## ATPAF1 – ATP synthase mitochondrial F1 complex assembly factor 1 in Homo sapiens [Q5TC12] (entries 1 to 259 of 519)

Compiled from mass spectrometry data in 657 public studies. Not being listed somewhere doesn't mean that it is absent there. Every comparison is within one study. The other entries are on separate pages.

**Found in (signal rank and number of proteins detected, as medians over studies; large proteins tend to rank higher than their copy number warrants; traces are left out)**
- A549-ACE2 cells (Homo sapiens with Severe acute respiratory syndrome-related coronavirus) [#170 of 5700 (1 study)]
- kidney organoids [#150 of 4200 (1 study)]
- skin organoid epidermis [#460 of 7100 (1 study)]
- HPDE cells [#330 of 2500 (1 study)]
- ERα-CALUX cells [#460 of 4700 (1 study)]
- SW48 cells [#400 of 3400 (1 study)]
- Caki-2 cells [#500 of 3300 (1 study)]
- HPAF-II cells [#480 of 2700 (1 study)]
- NCI-H660 cells [#930 of 9500 (1 study)]
- Caki-1 cells [#610 of 3400 (1 study)]
- bone marrow mesenchymal stromal cells [#960 of 5800 (1 study)]
- UMRC-2 cells [#610 of 2400 (1 study)]
- left ventricle [#910 of 5000 (5 studies, 790 to 1300)]
- left ventricle myocardium [#690 of 2700 (2 studies, 460 to 920)]
- HFF-1 cells (Homo sapiens with Human betaherpesvirus 5) [#950 of 5100 (1 study)]
- cardiac microtissue [#850 of 3300 (1 study)]
- Hs 766T cells [#780 of 2700 (1 study)]
- PEO1 cells [#1300 of 6300 (1 study)]
- LNCaP cells [#1300 of 6000 (7 studies, 1000 to 1900)]
- iPSC-derived myoblasts [#1300 of 5700 (1 study)]
- MDA-MB-415 cells [#1100 of 4000 (1 study)]
- CD34+ bone marrow cells [#1100 of 4100 (1 study)]
- CCRF-CEM cells [#1100 of 3600 (1 study)]
- A549-ACE2 cells [#1300 of 5400 (2 studies, 160 to 2500)]
- right ventricle myocardium [#920 of 2600 (1 study)]
- occipital artery [#1200 of 4200 (1 study)]
- ACHN cells [#1100 of 3400 (1 study)]
- RPTEC/TERT1 cells [#1200 of 4000 (1 study)]
- A549-ACE2 cells (Homo sapiens with Severe acute respiratory syndrome coronavirus 2) [#1400 of 5400 (2 studies, 150 to 2600)]
- interventricular septum [#1400 of 5400 (1 study)]
- prostate tumor orthograft (Homo sapiens with Mus musculus) [#1000 of 3000 (1 study)]
- ECRF24 cells [#1100 of 3300 (1 study)]
- SQ20B cells [#1100 of 3200 (1 study)]
- HEK293A cells [#1300 of 4400 (1 study)]
- OVSAHO cells [#1400 of 5000 (1 study)]
- sensorimotor cortex [#1100 of 3200 (1 study)]
- P12-ICHIKAWA cells [#1200 of 3300 (1 study)]
- motor cortex [#1100 of 3000 (1 study)]
- kidney tubules [#1400 of 5000 (1 study)]
- synovial fibroblasts [#1600 of 6000 (1 study)]
- OV231 cells [#1700 of 7200 (1 study)]
- BE(2)-C cells [#1800 of 7400 (1 study)]
- kidney tubulointerstitium [#1700 of 6800 (1 study)]
- right atrial appendage [#1300 of 3900 (1 study)]
- kidney cortex [#1400 of 4600 (2 studies, 600 to 2300)]
- PEER cells [#1200 of 3400 (1 study)]
- skeletal muscle [#1400 of 4200 (5 studies, 800 to 2900)]
- LS174T cells [#1500 of 4700 (2 studies, 520 to 2400)]
- left atrium [#1600 of 5300 (1 study)]
- SK-MEL-239 cells [#1500 of 4700 (1 study)]
- right atrium [#1600 of 5200 (2 studies, 1500 to 1600)]
- JSQ-3 cells [#1200 of 3300 (1 study)]
- 22Rv1 cells [#1600 of 5200 (7 studies, 1000 to 2900)]
- CaOV3 cells [#1600 of 5000 (1 study)]
- HCC1937 cells [#1400 of 4100 (1 study)]
- Flp-In T-REx 293 cells [#2000 of 8300 (1 study)]
- HEK293 Flp-In cells [#2000 of 8400 (1 study)]
- myocardium [#1200 of 2800 (1 study)]
- white matter [#1900 of 6900 (1 study)]
- type 1 skeletal muscle fibers [#990 of 1900 (1 study)]
- brainstem [#1500 of 4000 (1 study)]
- heart [#1500 of 4300 (2 studies, 1500 to 1600)]
- A549 cells (Homo sapiens with Influenza A virus) [#1900 of 7100 (4 studies, 780 to 4600)]
- heart left ventricle [#1300 of 3100 (5 studies, 920 to 2100)]
- colon mucosa [#1400 of 3700 (2 studies, 690 to 2200)]
- melanoma cells [#2000 of 7400 (1 study)]
- peripheral blood leukemia cells [#1800 of 5600 (3 studies)]
- HAP1 cells [#2000 of 7000 (12 studies, middle half 1900 to 3300)]
- ALL-SIL cells [#1400 of 3300 (1 study)]
- type 2 skeletal muscle fibers [#1100 of 1900 (1 study)]
- peripheral blood AML blasts [#1800 of 5500 (1 study)]
- middle temporal gyrus [#1400 of 3200 (1 study)]
- perirhinal cortex [#1700 of 4900 (1 study)]
- KYSE-270 cells [#2200 of 8300 (1 study)]
- RH36 cells [#1600 of 4300 (1 study)]
- temporal artery [#1600 of 4200 (1 study)]
- NT2-D1 cells [#1700 of 4800 (1 study)]
- entorhinal cortex [#1700 of 4800 (1 study)]
- substantia nigra [#1800 of 5000 (2 studies, 1700 to 1800)]
- glioblastoma cells [#2100 of 7200 (3 studies, 2100 to 5100)]
- hippocampus [#1700 of 4700 (2 studies, 1700 to 1800)]
- HEK293 cells [#2100 of 6500 (40 studies, middle half 1500 to 2500)]
- prostate cancer cells [#2300 of 8400 (2 studies, 1700 to 2900)]
- iPSC-derived cardiomyocytes [#2000 of 6400 (4 studies, 1300 to 3100)]
- T-REx-293 cells [#2200 of 7100 (2 studies, 1800 to 2500)]
- A375R cells [#1900 of 5600 (1 study)]
- CA1 region of hippocampus [#1900 of 5300 (1 study)]
- KARPAS-45 cells [#1500 of 3400 (1 study)]
- oocytes [#1100 of 1900 (1 study)]
- SW1463 cells [#2400 of 8600 (1 study)]
- AMO-1 cells [#1900 of 5300 (1 study)]
- germinal vesicle oocytes [#2100 of 6000 (1 study)]
- mammary epithelial and breast cancer cell lines [#1700 of 4300 (1 study)]
- 2-cell embryo [#2100 of 6100 (1 study)]
- cerebral cortex [#2000 of 5500 (5 studies, 1800 to 4600)]
- iPSC-derived midbrain dopaminergic neurons [#2300 of 6800 (2 studies, 440 to 4100)]
- HEK293T cells [#2100 of 5600 (34 studies, middle half 1700 to 2400)]
- OVCAR-3 cells [#2600 of 8700 (2 studies, 1900 to 3200)]
- HSB-2 cells [#1600 of 3300 (1 study)]
- temporal cortex [#1900 of 4800 (2 studies, 1800 to 2100)]
- LUHMES cells [#1900 of 4700 (2 studies, 1400 to 2500)]
- induced hepatocytes [#2100 of 5900 (1 study)]
- umbilical vein endothelial cells [#1900 of 4700 (2 studies, 1800 to 2100)]
- cultured adipocytes [#2200 of 6000 (1 study)]
- Huh7 cells (Homo sapiens with Severe acute respiratory syndrome coronavirus 2) [#2500 of 7600 (1 study)]
- SCC61 cells [#1700 of 3300 (1 study)]
- 293T cells (Homo sapiens with Severe acute respiratory syndrome coronavirus 2) [#2500 of 7600 (1 study)]
- SK-N-BE(2)-C cells [#2000 of 4700 (1 study)]
- iPSC-derived midbrain progenitor cells [#2400 of 6700 (1 study)]
- dentate gyrus [#2100 of 4900 (1 study)]
- hepatocyte spheroids [#1800 of 3700 (1 study)]
- OV81.2 cells [#2500 of 7200 (1 study)]
- HBLAK cells [#1500 of 2400 (1 study)]
- temporal lobe [#1800 of 3800 (1 study)]
- KM12C cells [#2400 of 6800 (1 study)]
- Flp-In 293 cells [#2600 of 7700 (1 study)]
- MelJuSo cells [#2400 of 6700 (1 study)]
- GAMG cells [#2400 of 6600 (1 study)]
- adrenal gland [#2500 of 6900 (2 studies, 2100 to 2900)]
- LS180 cells [#3100 of 11000 (1 study)]
- induced neurons [#2600 of 7600 (3 studies, 2200 to 4600)]
- T47D cells [#2100 of 4800 (7 studies, 1100 to 4100)]
- Huh7 cells (Homo sapiens with SARS coronavirus) [#2400 of 6500 (1 study)]
- HK-2 cells [#2100 of 4600 (2 studies, 2000 to 2200)]
- iPSC-derived neurons [#2500 of 6900 (5 studies, 2300 to 3400)]
- KURAMOCHI cells [#2200 of 5100 (1 study)]
- JHOC-5 cells [#2500 of 6900 (2 studies, 2300 to 2700)]
- VCaP cells [#2400 of 6300 (2 studies, 2300 to 2600)]
- PC-3 cells [#2500 of 6600 (8 studies, middle half 2400 to 2900)]
- Huh7 cells (Homo sapiens with MERS coronavirus) [#2500 of 6900 (1 study)]
- A2780 cells [#2600 of 7300 (3 studies, 2600 to 4200)]
- GP2d cells [#2400 of 6200 (1 study)]
- KM12SM cells [#2500 of 6700 (1 study)]
- hepatocytes [#2000 of 4300 (6 studies, 840 to 2300)]
- BT12 cells [#1500 of 2400 (1 study)]
- adipocytes [#1900 of 3700 (2 studies, 1300 to 2500)]
- gastric cancer cell lines [#2700 of 7500 (1 study)]
- anterior lens capsule [#2300 of 5500 (1 study)]
- 293T cells [#2300 of 5400 (2 studies, 2200 to 2500)]
- soleus muscle [#2200 of 4700 (2 studies, 1100 to 3300)]
- parietal cortex [#2000 of 3700 (1 study)]
- IGROV1 cells [#2300 of 5200 (1 study)]
- PNT1A cells [#2400 of 5300 (1 study)]
- pluripotent stem cells [#2400 of 5600 (1 study)]
- glioma stem cells [#3000 of 8500 (2 studies, 1300 to 4700)]
- occipital cortex [#2000 of 3800 (1 study)]
- Calu-3 cells [#2800 of 7400 (2 studies, 2800 to 2900)]
- QBI-293 cells [#2700 of 7000 (1 study)]
- MO3.13 cells [#1900 of 3200 (1 study)]
- iPSC-derived astrocytes [#2600 of 6000 (2 studies, 2500 to 2600)]
- kidney [#2000 of 3600 (4 studies, 1600 to 3100)]
- SU.86.86 cells [#3000 of 7900 (1 study)]
- trophectoderm-like cells [#3100 of 8600 (1 study)]
- frontal cortex [#2100 of 3900 (4 studies, 1700 to 2500)]
- high-grade glioma [#2300 of 4600 (1 study)]
- premotor cortex [#2100 of 3700 (1 study)]
- LM3 cells [#2500 of 5300 (1 study)]
- HPAC cells [#2700 of 6100 (1 study)]
- Purkinje cells [#2000 of 3400 (1 study)]
- SW1710 cells [#1700 of 2500 (1 study)]
- SCaBER cells [#2500 of 5400 (1 study)]
- stem cell-derived cerebral organoids [#2600 of 5600 (1 study)]
- RKO cells [#2900 of 7100 (4 studies, 1200 to 3900)]
- U2OS cells [#2800 of 6700 (8 studies, middle half 2500 to 4000)]
- SW620 cells [#2800 of 6700 (4 studies, 440 to 3500)]
- lymphoma cell lines [#3300 of 9100 (1 study)]
- CD8+ CAR-T cells [#2800 of 6400 (1 study)]
- ES-2 cells [#2400 of 4800 (1 study)]
- LNCaP AI cells [#2900 of 6700 (1 study)]
- induced pluripotent stem cells [#3100 of 7700 (13 studies, middle half 2600 to 4500)]
- monocyte-derived macrophages [#2800 of 6200 (2 studies, 980 to 4600)]
- glioblastoma stem cells [#1900 of 2900 (2 studies, 1600 to 2200)]
- primary hepatocytes [#2600 of 5400 (2 studies)]
- HepG2 cells [#2900 of 7000 (16 studies, middle half 2300 to 3300)]
- K029A cells [#2900 of 6600 (1 study)]
- A375 cells [#2700 of 6000 (11 studies, middle half 1400 to 3700)]
- HFFF-TERT fibroblasts (Homo sapiens with human cytomegalovirus) [#2700 of 5800 (1 study)]
- iPSC-derived macrophages [#3400 of 9100 (1 study)]
- CD4+ CAR-T cells [#2600 of 5100 (1 study)]
- KM12L4a cells [#2700 of 5600 (1 study)]
- Calu-3 cells (Homo sapiens with Severe acute respiratory syndrome coronavirus 2) [#3100 of 7400 (3 studies, 2900 to 3200)]
- MM.1S cells [#3000 of 6900 (4 studies, 2700 to 3500)]
- JJN-3 cells [#3300 of 8400 (1 study)]
- granulosa cells [#2400 of 4600 (1 study)]
- UM-UC-3 cells [#2300 of 4100 (2 studies, 1600 to 3100)]
- RD cells [#3200 of 7700 (2 studies, 3100 to 3300)]
- glioblastoma primary cells [#2100 of 3200 (1 study)]
- SK-BR-3 cells [#2800 of 5600 (3 studies, 1800 to 2800)]
- pancreatic islets [#3100 of 6900 (1 study)]
- BT-549 cells [#3100 of 7000 (3 studies, 2400 to 4700)]
- liver [#2600 of 4900 (11 studies, middle half 2300 to 3100)]
- HMC3 cells [#3400 of 8100 (2 studies, 2800 to 3900)]
- SET-2 cells [#2900 of 5900 (1 study)]
- HL-60 cells [#2600 of 4800 (2 studies, 2000 to 3200)]
- T-ALL cells [#3300 of 7500 (1 study)]
- NCI-H929 cells [#3500 of 8500 (1 study)]
- THP-1 cells [#3000 of 6100 (7 studies, 1400 to 4000)]
- iPS cells [#3200 of 7100 (2 studies, 2900 to 3500)]
- olfactory bulb [#2100 of 3000 (2 studies, 1900 to 2300)]
- BLM cells [#3300 of 7700 (1 study)]
- PANC-1 cells [#3200 of 7200 (4 studies, 1400 to 3700)]
- colon goblet cells [#3100 of 6800 (1 study)]
- N/TERT-1 keratinocytes [#3200 of 6900 (1 study)]
- AML blasts [#2900 of 5800 (2 studies, 2100 to 3700)]
- pancreatic cancer cells [#3200 of 7000 (2 studies, 2700 to 3700)]
- Huh7 cells [#3300 of 7600 (7 studies, 2400 to 5300)]
- blood platelets [#2500 of 4100 (1 study)]
- HEK293T cells (Homo sapiens with Severe acute respiratory syndrome coronavirus 2) [#2800 of 5200 (1 study)]
- blastocyst [#2900 of 5800 (1 study)]
- A431 cells [#3400 of 8000 (2 studies, 2600 to 4300)]
- SW480 cells [#3200 of 6900 (7 studies, 2500 to 3800)]
- MCF-7 cells [#3100 of 6400 (17 studies, middle half 2000 to 3800)]
- MOLM-13 cells [#3100 of 6600 (2 studies, 2000 to 4300)]
- AML cells [#3200 of 6600 (1 study)]
- OECM-1 cells [#3200 of 6700 (1 study)]
- NCI-H292 cells [#3000 of 6000 (1 study)]
- embryoid bodies [#3300 of 7200 (1 study)]
- HMy2.C1R cells [#3400 of 7700 (1 study)]
- colorectal cancer organoids [#3100 of 6300 (2 studies, 2500 to 3700)]
- 2102Ep cells [#2200 of 3200 (1 study)]
- Ishikawa cells [#2900 of 5400 (2 studies, 2500 to 3200)]
- BT-474 cells [#3100 of 6100 (3 studies, 2500 to 3500)]
- tumor pericytes [#2900 of 5600 (1 study)]
- K562 cells [#3200 of 6500 (14 studies, middle half 2500 to 3800)]
- HT-29 cells [#3400 of 7500 (5 studies, 440 to 4100)]
- iPSC-derived podocytes [#2300 of 3400 (1 study)]
- Jurkat cells [#3200 of 6700 (12 studies, middle half 2600 to 4100)]
- cervical squamous cell carcinoma cells [#3100 of 6300 (1 study)]
- A549 cells [#3400 of 7300 (17 studies, middle half 2800 to 4200)]
- MOLT-4 cells [#3100 of 6100 (1 study)]
- iPSC-derived neural cells [#3600 of 8300 (1 study)]
- jejunal mucosa [#3200 of 6400 (1 study)]
- HT-1080 cells [#3600 of 8200 (3 studies, 840 to 4200)]
- patient-derived tumoroids [#3300 of 6600 (1 study)]
- DLD-1 cells [#3300 of 6600 (5 studies, 420 to 4200)]
- HCT-15 cells [#3100 of 5900 (2 studies, 3000 to 3200)]
- PSN1 cells [#3800 of 8900 (1 study)]
- MV4-11 cells [#3700 of 8400 (2 studies, 3100 to 4300)]
- MEG-01 cells [#3500 of 7300 (2 studies, 2800 to 4100)]
- cardiac organoids [#2900 of 5200 (2 studies, 2600 to 3200)]
- HCT116 cells [#3400 of 7000 (14 studies, middle half 3100 to 4100)]
- GSC456 glioblastoma stem cells [#3400 of 7000 (1 study)]
- jejunal enterocytes [#3200 of 6200 (1 study)]
- medulloblastoma tumor [#3700 of 8300 (1 study)]
- ovarian tumor [#3500 of 7300 (3 studies, 440 to 4900)]
- Caco-2 cells [#3000 of 5200 (3 studies, 2000 to 3600)]
- prefrontal cortex [#3800 of 8500 (1 study)]
- brain [#2900 of 5100 (3 studies, 1800 to 3500)]
- pericytes [#3300 of 6500 (1 study)]
- urothelial tumor cells [#2500 of 3700 (1 study)]
- pancreatic stellate cells [#2700 of 4200 (1 study)]
- thoracic aorta [#3400 of 6800 (1 study)]
- HSMM-C3 cells [#2700 of 4100 (1 study)]
- WM239A cells [#3500 of 7200 (1 study)]
- HaCaT cells [#3800 of 8400 (3 studies, 3000 to 4600)]
- SK-N-BE(2) cells [#3400 of 6600 (2 studies, 3100 to 3700)]
- pericytes (Homo sapiens with Human immunodeficiency virus 1 with Severe acute respiratory syndrome coronavirus 2) [#3400 of 6500 (1 study)]
- CD4+ T cells [#3700 of 7700 (2 studies, 3000 to 4400)]
- colorectal tumor [#3800 of 8000 (2 studies, 3700 to 3800)]